**Saccharomyces cerevisiae CEG1 – mRNA-capping enzyme subunit alpha**

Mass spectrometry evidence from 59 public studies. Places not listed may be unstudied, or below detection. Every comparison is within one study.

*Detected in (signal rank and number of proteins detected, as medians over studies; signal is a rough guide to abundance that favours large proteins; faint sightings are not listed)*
- cultured cells; rank 1600 of 3500 (54 studies, middle half 1400 to 1700)
- meiotic cells; rank 1500 of 2600 (1 study)
- colonies; rank 1600 of 2500 (1 study)

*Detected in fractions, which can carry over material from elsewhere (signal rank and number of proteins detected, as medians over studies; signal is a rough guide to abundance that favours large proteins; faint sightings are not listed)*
- cultured cells, chromatin; rank 1300 of 4600 (1 study)

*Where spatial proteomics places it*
- nucleus; yeast cells

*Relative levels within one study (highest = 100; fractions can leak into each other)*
- fractions of cultured cells: cytosol 100, 1,000 g pellet 75, 78,000 g pellet 62, 3,000 g pellet 61, down to 12,000 g pellet 40

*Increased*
- Hsf1 depletion with Msn2/Msn4 deletion vs wild type, at 37 °C for 60 min, in Saccharomyces cerevisiae cells: 4.7x (n=3)
- 42 °C for 30 min vs 25 °C, control strain, in Saccharomyces cerevisiae anchor-away strain cells: 1.9x (n=3)

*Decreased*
- 46 °C for 30 min vs 25 °C, in soluble fraction of Saccharomyces cerevisiae cultures: quantified only in 25 °C (n=3)
- Zeocin vs untreated, in wild-type cells, in chromatin fraction of alpha-factor G1-arrested Saccharomyces cerevisiae cells: 1.4x (n=3)

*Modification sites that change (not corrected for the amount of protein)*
- S458 phosphorylation (Q01159): heat shock vs exponential growth, both untreated, in Saccharomyces cerevisiae cells grown in SD medium: 2.4x higher (n=3)